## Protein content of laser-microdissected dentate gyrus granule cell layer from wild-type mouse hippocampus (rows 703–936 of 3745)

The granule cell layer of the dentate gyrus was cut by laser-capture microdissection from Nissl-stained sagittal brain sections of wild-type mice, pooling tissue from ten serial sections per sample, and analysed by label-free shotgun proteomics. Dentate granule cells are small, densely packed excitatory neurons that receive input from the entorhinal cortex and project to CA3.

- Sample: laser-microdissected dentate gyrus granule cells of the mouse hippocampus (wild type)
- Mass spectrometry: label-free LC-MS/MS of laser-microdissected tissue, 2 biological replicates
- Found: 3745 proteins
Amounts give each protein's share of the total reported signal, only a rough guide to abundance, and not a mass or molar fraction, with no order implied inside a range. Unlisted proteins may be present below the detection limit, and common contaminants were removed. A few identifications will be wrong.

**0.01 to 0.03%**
- Aars1
- Acin1
- Acp1
- Actr1a
- Actr1b
- Ak5
- Akap5
- Aldh7a1
- Ank2
- Ank3
- Armt1
- Arpc5l
- Atp5if1
- Atp5mg
- Atp5mj
- Atp5pf
- Atp6ap2
- Bcan
- Bclaf1
- Blmh
- Cab39
- Cadps
- Camk2g
- Cbx5
- Ccdc177
- Cct7
- Cdk5
- Cds2
- Celf1
- Chchd3
- Cmpk1
- Cnpy2
- Coro1c
- Cpsf6
- Ctbp1
- Cttn
- Dars1
- Dbnl
- Dmtn
- Dnaja1
- Dnaja2
- Dnajc8
- Dnm3
- Dpysl5
- Dync1li1
- Ehd3
- Eif3a
- Eif3f
- Eif4g3
- Elob
- Eloc
- Enoph1
- Epb41l1
- Epdr1
- Epm2aip1
- Ergic1
- Erp29
- Erp44
- Etfa
- Ewsr1
- Fabp3
- Fam169a
- Farsb
- Fasn
- Fubp1
- Fxyd6
- Glg1
- Gls
- Gmps
- Gnai1
- Gsto1
- Gtf2i
- H1-5
- Hadha
- Hadhb
- Hdhd2
- Hnrnpf
- Hpcal1
- Hsbp1
- Hyou1
- Icam5
- Idh3g
- Impa1
- Ivd
- Kctd12
- Khdrbs2
- Lsm8
- Lypla2
- Mapk3
- Mlf2
- Mmgt1
- Mta2
- Mtdh
- Myh10
- Myl12b
- Myo5a
- Nap1l1
- Napa
- Nceh1
- Ndufa3
- Ndufa5
- Ndufb3
- Ndufb5
- Ndufb7
- Ndufb8
- Ndufb9
- Ndufs7
- Ndufv1
- Necap1
- Nefh
- Negr1
- Nipsnap1
- Nmt1
- Nova1
- Nrcam
- Nsfl1c
- Nucb1
- Nucks1
- Nup62
- Ogt
- Opa1
- Oxr1
- P4hb
- Pabpn1
- Palm
- Pcmt1
- Pcsk1n
- Pdia4
- Pds5a
- Pdxk
- Pgm1
- Pgm2l1
- Phgdh
- Phyhipl
- Pin1
- Pnn
- Ppa2
- Ppm1g
- Prkaca
- Prkce
- Prkcsh
- Prrt2
- Prxl2a
- Psd3
- Psma1
- Psma3
- Psmc2
- Psmc3
- Psmc6
- Psmd1
- Psmd2
- Psmd7
- Psme3
- Ptk2b
- Puf60
- Rab1b
- Rab3c
- Rad23b
- Rbbp9
- Rbm14
- Rbm25
- Rbm39
- Rbm8a
- Rcc2
- Rfx3
- Rpl10/Rpl10l
- Rpl23
- Rpl24
- Rpl28
- Rpl29
- Rpl34
- Rpl35a
- Rpl38
- Rpn2
- Rprd1a
- Rps23
- Rps27l
- Rufy3
- Sap18
- Sarnp
- Sars1
- Scamp1
- Scg2
- Scrn1
- Sdhb
- Septin11
- Septin3
- Septin6
- Sf1
- Sfxn3
- Sh3bgrl
- Sirpa
- Slc6a11
- Slc8a2
- Smap
- Smarcc2
- Smarcd1
- Sms
- Smu1
- Snrpa1
- Snrpd2
- Snrpf
- Snu13
- Snw1
- Srp54
- Srr
- Srrt
- Srsf5
- Ssb
- Stmn1
- Stx12
- Syngap1
- Synj1
- Tbca
- Tceal3
- Thop1
- Thrap3
- Thumpd1
- Tial1
- Tmed10
- Top2b
- Tra2a
- Tsnax
- U2surp
- Ubap2l
- Ube2d3
- Ubqln2
- Uchl3/Uchl4
- Uso1
- Vars1
- Vps35
- Wars1
- Xpo1
- Ylpm1